Staphylococcus aureus SAUSA300_1892 UPF0316 protein SAUSA300_1892

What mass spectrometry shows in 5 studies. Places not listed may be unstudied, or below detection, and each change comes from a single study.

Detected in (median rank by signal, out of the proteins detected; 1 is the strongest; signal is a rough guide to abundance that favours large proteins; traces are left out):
* cultured cells; rank 790 of 1500 (5 studies, 380 to 920)

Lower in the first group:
* 16 h vs 3 h of growth, in cells of Staphylococcus aureus USA300 LAC grown in TSB: 1.7x (n=4)

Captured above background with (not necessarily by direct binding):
* 3 µM L15 probe vs DMSO, in Staphylococcus aureus USA300 Lac (JE2) cells, UV-irradiated, biotin-clicked and streptavidin-enriched: 2.2x (n=4)
* 6 µM L15 probe vs DMSO, in Staphylococcus aureus USA300 Lac (JE2) cells, UV-irradiated, biotin-clicked and streptavidin-enriched: 3.3x (n=4)